Title: TCDM_14300, Uncharacterized protein, Trypanosoma cruzi

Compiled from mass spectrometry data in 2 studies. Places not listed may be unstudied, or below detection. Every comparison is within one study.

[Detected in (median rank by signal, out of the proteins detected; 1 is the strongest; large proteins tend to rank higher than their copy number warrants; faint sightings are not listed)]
cultured cells; rank 1100 of 3500 (2 studies, 1000 to 1200)
cultured cells (Trypanosoma cruzi with Rattus norvegicus); rank 1300 of 3100 (1 study)

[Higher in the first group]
metacyclic trypomastigotes vs epimastigotes — Trypanosoma cruzi Sylvio X10 metacyclic trypomastigotes purified from culture vs Trypanosoma cruzi Sylvio X10 epimastigotes from axenic culture — 7.6-fold (n=4)
amastigotes vs epimastigotes — Trypanosoma cruzi Sylvio X10 amastigotes purified from infected H9-C2 cardiomyocyte cultures vs Trypanosoma cruzi Sylvio X10 epimastigotes from axenic culture — 6.6-fold (n=4)
cell-derived trypomastigotes vs epimastigotes — Trypanosoma cruzi Sylvio X10 cell culture-derived trypomastigotes from infected H9-C2 cardiomyocyte cultures vs Trypanosoma cruzi Sylvio X10 epimastigotes from axenic culture — 6-fold (n=4)